Plasmodium falciparum PF3D7_1417500 – H/ACA ribonucleoprotein complex subunit 4, putative

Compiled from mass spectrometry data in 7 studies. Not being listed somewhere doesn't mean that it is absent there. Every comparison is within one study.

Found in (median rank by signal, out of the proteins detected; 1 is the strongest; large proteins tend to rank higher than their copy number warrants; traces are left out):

gametocytes [#200 of 4300 (1 study)]
asexual blood stage (Plasmodium falciparum with Homo sapiens) [#420 of 5900 (1 study)]
cultured cells [#410 of 3800 (2 studies, 370 to 450)]
cultured cells (Plasmodium falciparum with Homo sapiens) [#500 of 2500 (1 study)]
stage V gametocytes [#710 of 2300 (1 study)]

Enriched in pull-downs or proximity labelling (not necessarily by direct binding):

streptavidin pull-downs from Plasmodium falciparum NF54 gametocytes | Md1-TurboID with biotin vs untagged wild type | 2.5x (n=3)
streptavidin pull-downs from schizont-stage Plasmodium falciparum NF54 parasites cultured in human erythrocytes | PfSAMS-GFP-BirA pull-down vs wild-type NF54 control pull-down | 2.2x (n=3)